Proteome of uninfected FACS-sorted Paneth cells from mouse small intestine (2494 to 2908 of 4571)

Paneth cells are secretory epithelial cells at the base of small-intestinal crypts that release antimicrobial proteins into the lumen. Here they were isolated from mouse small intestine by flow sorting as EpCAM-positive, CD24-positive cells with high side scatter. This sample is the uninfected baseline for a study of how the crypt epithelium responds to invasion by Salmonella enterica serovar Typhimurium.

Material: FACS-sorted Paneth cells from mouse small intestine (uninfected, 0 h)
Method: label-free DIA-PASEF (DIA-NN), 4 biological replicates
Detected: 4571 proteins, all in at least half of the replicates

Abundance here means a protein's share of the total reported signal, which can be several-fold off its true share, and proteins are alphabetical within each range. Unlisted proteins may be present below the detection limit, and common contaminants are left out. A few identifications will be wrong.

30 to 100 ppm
Adenosine deaminase (Ada); Disintegrin and metalloproteinase domain-containing protein 10 (Adam10); AP-1 complex subunit gamma-like 2 (Ap1g2); Adipocyte plasma membrane-associated protein (Apmap); Rho GTPase-activating protein 27 (Arhgap27); V-type proton ATPase subunit D (Atp6v1d); Macrophage-capping protein (Capg); Calpain-7 (Capn7); Charged multivesicular body protein 3 (Chmp3); Calcium-activated chloride channel regulator 3A-1 (Clca3a1); CCR4-NOT transcription complex subunit 2 (Cnot2); Forkhead box protein K1 (Foxk1); RNA-binding protein FXR1 (Fxr1); Hexokinase HKDC1 (Hkdc1); Interferon regulatory factor 2-binding protein 2 (Irf2bp2); Mitotic spindle assembly checkpoint protein MAD1 (Mad1l1); Major facilitator superfamily domain-containing protein 10 (Mfsd10); 3-mercaptopyruvate sulfurtransferase (Mpst); Nuclear pore complex protein Nup160 (Nup160); U4/U6 small nuclear ribonucleoprotein Prp4 (Prpf4); Rab-like protein 6 (Rabl6); Replication factor C subunit 4 (Rfc4); RWD domain-containing protein 4 (Rwdd4); Protein adenylyltransferase SelO, mitochondrial (Selenoo); Thioredoxin reductase-like selenoprotein T (Selenot); Adenosine 3'-phospho 5'-phosphosulfate transporter 2 (Slc35b3); SRSF protein kinase 1 (Srpk1).
STAM-binding protein (Stambp); Syntaxin-4 (Stx4); F-box-like/WD repeat-containing protein TBL1XR1 (Tbl1xr1); Mechanosensitive cation channel TMEM63A (Tmem63a); Ubiquitin carboxyl-terminal hydrolase 10 (Usp10); Ubiquitin carboxyl-terminal hydrolase 39 (Usp39); von Willebrand factor A domain-containing protein 8 (Vwa8); Protein ZNRD2 (Znrd2).

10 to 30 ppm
Alpha-1,4-N-acetylglucosaminyltransferase (A4gnt); AP2-associated protein kinase 1 (Aak1); Alanyl-tRNA editing protein Aarsd1 (Aarsd1); Multidrug resistance-associated protein 1 (Abcc1); Acyl-CoA dehydrogenase family member 10 (Acad10); Peroxisomal acyl-coenzyme A oxidase 2 (Acox2); Malonate--CoA ligase ACSF3, mitochondrial (Acsf3); 1-acyl-sn-glycerol-3-phosphate acyltransferase alpha (Agpat1); A-kinase anchor protein 13 (Akap13); CD166 antigen (Alcam); Ankyrin-3 (Ank3); AP-2 complex subunit alpha-1 (Ap2a1); Apolipoprotein B-100 (Apob); ADP-ribosylation factor-related protein 1 (Arfrp1); Rho guanine nucleotide exchange factor 10-like protein (Arhgef10l); ADP-ribosylation factor-like protein 6-interacting protein 1 (Arl6ip1); Armadillo repeat-containing protein 8 (Armc8); Armadillo repeat-containing X-linked protein 3 (Armcx3); Activating signal cointegrator 1 complex subunit 1 (Ascc1); Tether containing UBX domain for GLUT4 (Aspscr1); Serine-protein kinase ATM (Atm); N-acetyllactosaminide beta-1,3-N-acetylglucosaminyltransferase 3 (B3gnt3); Apoptosis regulator BAX (Bax); Ribosome biogenesis protein BOP1 (Bop1); Bisphosphoglycerate mutase (Bpgm).
BRI3-binding protein (Bri3bp); B box and SPRY domain-containing protein (Bspry); F-actin-uncapping protein LRRC16A (Carmil1); Core-binding factor subunit beta (Cbfb); Coiled-coil and C2 domain-containing protein 1A (Cc2d1a); Coiled-coil domain-containing protein 93 (Ccdc93); Cyclin-dependent kinase 11B (Cdk11b); Homeobox protein CDX-2 (Cdx2); Acylcarnitine hydrolase (Ces2c); Cofilin-2 (Cfl2); CGG triplet repeat-binding protein 1 (Cggbp1); Chromodomain-helicase-DNA-binding protein 8 (Chd8); Charged multivesicular body protein 2b (Chmp2b); Anamorsin (Ciapin1); UMP-CMP kinase 2, mitochondrial (Cmpk2); Metal transporter CNNM4 (Cnnm4); CCR4-NOT transcription complex subunit 3 (Cnot3); CCR4-NOT transcription complex subunit 8 (Cnot8); CCR4-NOT transcription complex subunit 9 (Cnot9); Catechol O-methyltransferase domain-containing protein 1 (Comtd1); Heme A synthase COX15 (Cox15); Cleavage and polyadenylation specificity factor subunit 1 (Cpsf1); Cleavage and polyadenylation specificity factor subunit 2 (Cpsf2); EF-hand calcium-binding domain-containing protein 4B (Cracr2a); Peroxisomal carnitine O-octanoyltransferase (Crot).
Cleavage stimulation factor subunit 2 tau variant (Cstf2t); CTP synthase 2 (Ctps2); Pro-cathepsin H (Ctsh); Cytoplasmic tRNA 2-thiolation protein 1 (Ctu1); Cullin-2 (Cul2); Cullin-5 (Cul5); Pre-mRNA-splicing factor CWC22 homolog (Cwc22); Coxsackievirus and adenovirus receptor homolog (Cxadr); Cytochrome P450 3A13 (Cyp3a13); Leukotriene-B4 omega-hydroxylase 3 (Cyp4f14); Dystroglycan 1 (Dag1); ATP-dependent RNA helicase DDX18 (Ddx18); DEP domain-containing mTOR-interacting protein (Deptor); Deoxyribose-phosphate aldolase (Dera); Derlin-2 (Derl2); D-glutamate cyclase, mitochondrial (Dglucy); Delta(24)-sterol reductase (Dhcr24); DnaJ homolog subfamily B member 12 (Dnajb12); DNA (cytosine-5)-methyltransferase 1 (Dnmt1); DNA (cytosine-5)-methyltransferase 3A (Dnmt3a); Zinc finger protein ubi-d4 (Dpf2); Desmocollin-2 (Dsc2); Probable rRNA-processing protein EBP2 (Ebna1bp2); Interferon-induced, double-stranded RNA-activated protein kinase (Eif2ak2); Engulfment and cell motility protein 3 (Elmo3).
ELMO domain-containing protein 2 (Elmod2); Elongator complex protein 2 (Elp2); Elongator complex protein 3 (Elp3); ER membrane protein complex subunit 10 (Emc10); ER membrane protein complex subunit 6 (Emc6); Emerin (Emd); Ectonucleotide pyrophosphatase/phosphodiesterase family member 1 (Enpp1); Epoxide hydrolase 1 (Ephx1); Epidermal growth factor receptor kinase substrate 8 (Eps8); Endoplasmic reticulum-Golgi intermediate compartment protein 3 (Ergic3); Glutamate-rich protein 5 (Erich5); Epithelial splicing regulatory protein 2 (Esrp2); Extended synaptotagmin-2 (Esyt2); Transcription factor ETV6 (Etv6); Exocyst complex component 1 (Exoc1); Exocyst complex component 7 (Exoc7); Exosome complex component 10 (Exosc10); Exosome complex component RRP4 (Exosc2); Exosome complex component RRP43 (Exosc8); Oxaloacetate tautomerase FAHD1, mitochondrial (Fahd1); Protein FAM241B (Fam241b); Protein FAM3A (Fam3a); Protein FAM3C (Fam3c); Protein FAM50A (Fam50a); FERM, ARHGEF and pleckstrin domain-containing protein 2 (Farp2).
Filamin-binding LIM protein 1 (Fblim1); Fibulin-1 (Fbln1); F-box only protein 22 (Fbxo22); NADPH:adrenodoxin oxidoreductase, mitochondrial (Fdxr); Ferrochelatase, mitochondrial (Fech); Peptidyl-prolyl cis-trans isomerase FKBP8 (Fkbp8); Hepatocyte nuclear factor 3-alpha (Foxa1); Protein FRG1 (Frg1); FSD1-like protein (Fsd1l); Alpha-ketoglutarate-dependent dioxygenase FTO (Fto); GTPase-activating protein and VPS9 domain-containing protein 1 (Gapvd1); Ribosome-releasing factor 2, mitochondrial (Gfm2); Gamma-glutamyl hydrolase (Ggh); Guanine nucleotide-binding protein G(s) subunit alpha isoforms XLas (Gnas); Guanine nucleotide-binding protein-like 3 (Gnl3); Golgin subfamily A member 3 (Golga3); Golgi pH regulator (Gpr89); Protein C10 (Grcc10); Progranulin (Grn); Glycogen synthase kinase-3 beta (Gsk3b); Glutathione S-transferase kappa 1 (Gstk1); Maleylacetoacetate isomerase (Gstz1); Transcription initiation factor IIB (Gtf2b); General transcription factor IIF subunit 2 (Gtf2f2); General transcription factor 3C polypeptide 1 (Gtf3c1).
Holocytochrome c-type synthase (Hccs); E3 ubiquitin-protein ligase HECTD1 (Hectd1); Beta-hexosaminidase subunit alpha (Hexa); Hepatocyte growth factor activator serine protease (Hgfac); Hexokinase-1 (Hk1); Porphobilinogen deaminase (Hmbs); Heat shock 70 kDa protein 4L (Hspa4l); 17S U2 SnRNP complex component HTATSF1 (Htatsf1); IgE-binding protein (Iap); Islet cell autoantigen 1 (Ica1); Gamma-interferon-inducible lysosomal thiol reductase (Ifi30); Interferon-induced 35 kDa protein homolog (Ifi35); Interferon-induced helicase C domain-containing protein 1 (Ifih1); Interferon-induced transmembrane protein 3 (Ifitm3); Cation-independent mannose-6-phosphate receptor (Igf2r); Ig gamma-1 chain C region secreted form (Ighg1); Immunoglobulin kappa constant (Igkc); Protein Red (Ik); Integrator complex subunit 6 (Ints6); Isochorismatase domain-containing protein 2A (Isoc2a); Intersectin-2 (Itsn2); Protein IWS1 homolog (Iws1); Kinesin-like protein KIF2A (Kif2a); Importin subunit alpha-5 (Kpna1); Keratinocyte-associated protein 3 (Krtcap3).
Protein KTI12 homolog (Kti12); Kynurenine--oxoglutarate transaminase 1 (Kyat1); Serine beta-lactamase-like protein LACTB, mitochondrial (Lactb); Probable leucine--tRNA ligase, mitochondrial (Lars2); Serine/threonine-protein kinase LATS1 (Lats1); Lipid droplet-associated hydrolase (Ldah); LEM domain-containing protein 2 (Lemd2); LIM and senescent cell antigen-like-containing domain protein 1 (Lims1); Leucine-rich repeat-containing protein 40 (Lrrc40); U6 snRNA-associated Sm-like protein LSm7 (Lsm7); Protein LTV1 homolog (Ltv1); Putative RNA-binding protein Luc7-like 1 (Luc7l); Latexin (Lxn); Cell growth-regulating nucleolar protein (Lyar); Cation-dependent mannose-6-phosphate receptor (M6pr); Microtubule-actin cross-linking factor 1, isoforms 1/2/3/4 (Macf1); Mannosyl-oligosaccharide 1,2-alpha-mannosidase IA (Man1a1); Lysosomal alpha-mannosidase (Man2b1); Epididymis-specific alpha-mannosidase (Man2b2); MANSC domain-containing protein 1 (Mansc1); Methyl-CpG-binding domain protein 2 (Mbd2); Myelin basic protein (Mbp); Beta-1,4-mannosyl-glycoprotein 4-beta-N-acetylglucosaminyltransferase (Mgat3); Mitochondrial pyruvate carrier 2 (Mpc2); Large ribosomal subunit protein uL18m (Mrpl18).
Large ribosomal subunit protein bL27m (Mrpl27); Large ribosomal subunit protein mL39 (Mrpl39); Small ribosomal subunit protein uS10m (Mrps10); Small ribosomal subunit protein uS15m (Mrps15); Small ribosomal subunit protein mS23 (Mrps23); Small ribosomal subunit protein mS27 (Mrps27); Small ribosomal subunit protein bS1m (Mrps28); Small ribosomal subunit protein mS31 (Mrps31); Small ribosomal subunit protein mS35 (Mrps35); Small ribosomal subunit protein bS6m (Mrps6); DNA mismatch repair protein Msh2 (Msh2); DNA mismatch repair protein Msh6 (Msh6); RNA-binding protein Musashi homolog 2 (Msi2); Serine/threonine-protein kinase mTOR (Mtor); Diphosphomevalonate decarboxylase (Mvd); Unconventional myosin-XVIIIa (Myo18a); Unconventional myosin-Ie (Myo1e); Nucleosome assembly protein 1-like 1 (Nap1l1); Nuclear receptor coactivator 5 (Ncoa5); NADH dehydrogenase [ubiquinone] 1 alpha subcomplex subunit 3 (Ndufa3); Acyl carrier protein, mitochondrial (Ndufab1); NADH dehydrogenase [ubiquinone] 1 alpha subcomplex assembly factor 2 (Ndufaf2); NADH dehydrogenase [ubiquinone] 1 alpha subcomplex assembly factor 4 (Ndufaf4); NADH dehydrogenase [ubiquinone] 1 beta subcomplex subunit 7 (Ndufb7); NADH dehydrogenase [ubiquinone] flavoprotein 3, mitochondrial (Ndufv3).
Nuclear envelope integral membrane protein 1 (Nemp1); Neudesin (Nenf); Nuclear factor NF-kappa-B p105 subunit (Nfkb1); Cysteine desulfurase (Nfs1); NHS-like protein 3 (Nhsl3); Omega-amidase NIT2 (Nit2); NLR family member X1 (Nlrx1); Nucleoside diphosphate kinase 3 (Nme3); N-myc-interactor (Nmi); Nicotinamide/nicotinic acid mononucleotide adenylyltransferase 3 (Nmnat3); RNA-binding protein NOB1 (Nob1); Nuclear pore complex protein Nup107 (Nup107); Nuclear pore complex protein Nup88 (Nup88); 2'-5'-oligoadenylate synthase 1A (Oas1a); UDP-N-acetylglucosamine--peptide N-acetylglucosaminyltransferase 110 kDa subunit (Ogt); Optic atrophy 3 protein homolog (Opa3); 3-oxoacyl-[acyl-carrier-protein] synthase, mitochondrial (Oxsm); Platelet-activating factor acetylhydrolase 2, cytoplasmic (Pafah2); Bifunctional phosphoribosylaminoimidazole carboxylase/phosphoribosylaminoimidazole succinocarboxamide synthetase (Paics); p21-activated protein kinase-interacting protein 1 (Pak1ip1); Serine/threonine-protein kinase PAK 4 (Pak4); Mitochondrial import inner membrane translocase subunit TIM16 (Pam16); Alpha-parvin (Parva); Pyruvate carboxylase, mitochondrial (Pc); Prenylcysteine oxidase 1 (Pcyox1).
Choline-phosphate cytidylyltransferase A (Pcyt1a); cGMP-dependent 3',5'-cyclic phosphodiesterase (Pde2a); Myomegalin (Pde4dip); Pyruvate dehydrogenase protein X component, mitochondrial (Pdhx); PDZ domain-containing protein 11 (Pdzd11); PDZ domain-containing protein 8 (Pdzd8); 6-phosphofructo-2-kinase/fructose-2,6-bisphosphatase 2 (Pfkfb2); Protein-glucosylgalactosylhydroxylysine glucosidase (Pgghg); Peptidyl-prolyl cis-trans isomerase NIMA-interacting 1 (Pin1); Phosphatidylinositol 5-phosphate 4-kinase type-2 gamma (Pip4k2c); Plakophilin-3 (Pkp3); Plastin-3 (Pls3); RNA-binding protein PNO1 (Pno1); Polymerase delta-interacting protein 2 (Poldip2); Polymerase delta-interacting protein 3 (Poldip3); DNA-directed RNA polymerase III subunit RPC4 (Polr3d); Nuclear envelope pore membrane protein POM 121 (Pom121); Ribonuclease P protein subunit p20 (Pop7); Peptidyl-prolyl cis-trans isomerase E (Ppie); Peptidyl-prolyl cis-trans isomerase H (Ppih); Inositol hexakisphosphate and diphosphoinositol-pentakisphosphate kinase 2 (Ppip5k2); Protein phosphatase 1 regulatory subunit 21 (Ppp1r21); Serine/threonine-protein phosphatase 2A 56 kDa regulatory subunit epsilon isoform (Ppp2r5e); Serine/threonine-protein phosphatase 4 regulatory subunit 3A (Ppp4r3a); 5'-AMP-activated protein kinase catalytic subunit alpha-1 (Prkaa1).
Interferon-inducible double-stranded RNA-dependent protein kinase activator A (Prkra); Proline dehydrogenase 1, mitochondrial (Prodh); U4/U6 small nuclear ribonucleoprotein Prp3 (Prpf3); Pre-mRNA-splicing factor 38A (Prpf38a); Prosaposin (Psap); 26S proteasome non-ATPase regulatory subunit 10 (Psmd10); Proteasome assembly chaperone 1 (Psmg1); N-acetyltaurine hydrolase (Pter); Pituitary tumor-transforming gene 1 protein-interacting protein (Pttg1ip); Pumilio homolog 1 (Pum1); Pumilio homolog 2 (Pum2); Uncharacterized protein FLJ45252 homolog (Q6PIU9); UPF0449 protein C19orf25 homolog (Q9D7E4); Glutaminyl-peptide cyclotransferase-like protein (Qpctl); Rab11 family-interacting protein 1 (Rab11fip1); Ras-related protein Rab-24 (Rab24); Ras-related protein Rab-3A (Rab3a); Ras-related protein Rab-3C (Rab3c); Rab3 GTPase-activating protein non-catalytic subunit (Rab3gap2); Rab GTPase-activating protein 1 (Rabgap1); Geranylgeranyl transferase type-2 subunit alpha (Rabggta); RNA guanine-N7 methyltransferase activating subunit (Ramac); Ras association domain-containing protein 6 (Rassf6); RNA-binding protein 12 (Rbm12); RNA-binding protein 26 (Rbm26).
RNA-binding protein 28 (Rbm28); Reticulocalbin-2 (Rcn2); Receptor expression-enhancing protein 3 (Reep3); Regenerating islet-derived protein 3-gamma (Reg3g); RAB11-binding protein RELCH (Relch); Replication factor C subunit 1 (Rfc1); Replication factor C subunit 3 (Rfc3); Rhomboid-related protein 4 (Rhbdd1); Rho-related GTP-binding protein RhoG (Rhog); Rhophilin-2 (Rhpn2); RAD50-interacting protein 1 (Rint1); Serine/threonine-protein kinase RIO3 (Riok3); Receptor-interacting serine/threonine-protein kinase 3 (Ripk3); E3 ubiquitin-protein ligase RNF185 (Rnf185); Replication protein A 32 kDa subunit (Rpa2); Ribosome production factor 2 homolog (Rpf2); RRP12-like protein (Rrp12); Arginine/serine-rich coiled-coil protein 2 (Rsrc2); SCY1-like protein 2 (Scyl2); Syntenin-1 (Sdcbp); Protein transport protein Sec16B (Sec16b); Paired amphipathic helix protein Sin3a (Sin3a); SLAIN motif-containing protein 2 (Slain2); Neutral amino acid transporter A (Slc1a4); Mitochondrial carnitine/acylcarnitine carrier protein (Slc25a20).
Long-chain fatty acid transport protein 4 (Slc27a4); Solute carrier family 35 member E1 (Slc35e1); Sodium-coupled neutral amino acid symporter 1 (Slc38a1); Choline transporter-like protein 3 (Slc44a3); SRA stem-loop-interacting RNA-binding protein, mitochondrial (Slirp); Mothers against decapentaplegic homolog 4 (Smad4); Stromal membrane-associated protein 2 (Smap2); Structural maintenance of chromosomes protein 4 (Smc4); Essential MCU regulator, mitochondrial (Smdt1); SPARC-related modular calcium-binding protein 2 (Smoc2); Histone-lysine N-methyltransferase SMYD3 (Smyd3); Sterol O-acyltransferase 2 (Soat2); Sorbin and SH3 domain-containing protein 1 (Sorbs1); Sperm-associated antigen 7 (Spag7); C-Jun-amino-terminal kinase-interacting protein 4 (Spag9); RNA polymerase II subunit A C-terminal domain phosphatase SSU72 (Ssu72); Alpha-N-acetylgalactosaminide alpha-2,6-sialyltransferase 2 (St6galnac2); Cohesin subunit SA-1 (Stag1); Signal transducing adapter molecule 2 (Stam2); STARD3 N-terminal-like protein (Stard3nl); Double-stranded RNA-binding protein Staufen homolog 1 (Stau1); Serine/threonine-protein kinase 25 (Stk25); Serine/threonine-protein kinase 38 (Stk38); Syntaxin-6 (Stx6); Syntaxin-binding protein 6 (Stxbp6).
SUN domain-containing protein 1 (Sun1); Transcription elongation factor SPT4-A (Supt4h1a/Supt4h1b); Tapasin-related protein (Tapbpl); Transferrin receptor protein 1 (Tfrc); THO complex subunit 1 (Thoc1); THO complex subunit 3 (Thoc3); Mitochondrial import inner membrane translocase subunit Tim23 (Timm23); Mitochondrial import inner membrane translocase subunit TIM44 (Timm44); Transmembrane protein 160 (Tmem160); Transmembrane protein 65 (Tmem65); Transmembrane protein 87A (Tmem87a); Protein O-mannosyl-transferase TMTC3 (Tmtc3); Toll-interacting protein (Tollip); DNA topoisomerase 2-alpha (Top2a); Torsin-1A-interacting protein 2 (Tor1aip2); TRIO and F-actin-binding protein (Triobp); Cdc42-interacting protein 4 (Trip10); tRNA (guanine(27)-N(2))-dimethyltransferase (Trmt1l); tRNA (guanine(37)-N(1))-methyltransferase (Trmt5); Tumor protein p53-inducible protein 11 (Trp53i11); Translin (Tsn); Terminal uridylyltransferase 7 (Tut7); Uveal autoantigen with coiled-coil domains and ankyrin repeats (Uaca); Ubiquitin-conjugating enzyme E2 R2 (Ube2r2); Ubiquitin-like protein 4A (Ubl4a).
UDP-glucose 6-dehydrogenase (Ugdh); Regulator of nonsense transcripts 2 (Upf2); Uridine phosphorylase 1 (Upp1); Uracil phosphoribosyltransferase homolog (Uprt); Harmonin (Ush1c); Ubiquitin carboxyl-terminal hydrolase 4 (Usp4); Vimentin-type intermediate filament-associated coiled-coil protein (Vmac); Vacuolar protein sorting-associated protein 45 (Vps45); Vacuolar protein sorting-associated protein 51 homolog (Vps51); Vesicle transport through interaction with t-SNAREs homolog 1B (Vti1b); WASH complex subunit 4 (Washc4); WD repeat and FYVE domain-containing protein 1 (Wdfy1); WD repeat-containing protein 13 (Wdr13); WD repeat-containing protein 43 (Wdr43); Wolframin (Wfs1); WD repeat domain phosphoinositide-interacting protein 2 (Wipi2); Protein wntless homolog (Wls); ATPase WRNIP1 (Wrnip1); Exportin-4 (Xpo4); Exportin-T (Xpot); DNA repair protein XRCC1 (Xrcc1); Xylulose kinase (Xylb); Protein YIF1B (Yif1b); ATP-dependent zinc metalloprotease YME1L1 (Yme1l1); Zinc finger CCHC domain-containing protein 8 (Zcchc8).
AN1-type zinc finger protein 6 (Zfand6); Zinc finger RNA-binding protein (Zfr); CAAX prenyl protease 1 homolog (Zmpste24); E3 ubiquitin-protein ligase ZNF598 (Znf598); Zinc finger ZZ-type and EF-hand domain-containing protein 1 (Zzef1).